== Metabolites detected in saliva of non-smoking adult humans by untargeted LC-MS ==

Whole saliva was collected from non-smoking adults who had refrained from eating and drinking for two hours and rinsed their mouths beforehand, and cell debris was removed by centrifugation. Small molecules were extracted with methanol and analysed by reversed-phase liquid chromatography–mass spectrometry in positive ion mode. These individuals served as controls in a study of smokeless tobacco users.

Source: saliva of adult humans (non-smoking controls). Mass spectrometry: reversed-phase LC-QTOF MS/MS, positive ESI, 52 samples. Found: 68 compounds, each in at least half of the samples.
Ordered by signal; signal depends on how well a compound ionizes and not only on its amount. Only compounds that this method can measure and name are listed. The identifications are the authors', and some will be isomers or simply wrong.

* Phenylalanine
* Indoleacrylic acid
* Caffeine
* Uric acid
* Serine
* Paraxanthine
* Tryptophan
* Proline
* m-Coumaric acid
* D-Alanine
* Pyroglutamic acid
* Uridine
* Pyridoxamine
* Urocanic acid
* Benzamide
* Glycylproline
* Valine
* Norleucine
* Phosphoric acid
* o-Tyrosine
* Benzaldehyde
* Aspartame
* Nutriacholic acid
* Indoleacetic acid
* Arginine
* Cinnamic acid
* Hypoxanthine
* PC 16:0/16:0
* N-Acetylneuraminic acid
* Indole
* Benzoic acid
* Glutamine
* 2-Pyrrolidinone
* N-Acetylputrescine
* Cadaverine
* Histidine
* Pipecolic acid
* CAR 5:0
* Riboflavin
* Oxypurinol
* Trimethylamine
* Phenylpropiolic acid
* Thymine
* Lysine
* N-Acetylalanine
* Saccharopine
* Guanine
* Pantothenic acid
* Picolinic acid
* Glycylleucine
* Phenylacetic acid
* Adenine
* Urea
* 5-Dodecenoic acid
* Deoxyadenosine
* Carnitine
* Elaidic acid
* 5-Methylcytidine
* Serotonin
* Sphinganine
* 3-Methylindole
* Dihydrothymine
* 4-Aminohippuric acid
* Nicotinamide
* Acetaminophen
* Traumatic acid
* ADP
* Nicotine

Amino acids such as phenylalanine, serine, tryptophan and proline rank high, as do uric acid and the dietary methylxanthines caffeine and paraxanthine. Several compounds reflect intake rather than host metabolism, among them caffeine, aspartame and acetaminophen. Identities come from untargeted spectral matching, and ion intensities compare only roughly across different compounds. The 52 measurements come from 26 individuals, so they include repeat measurements of the same people.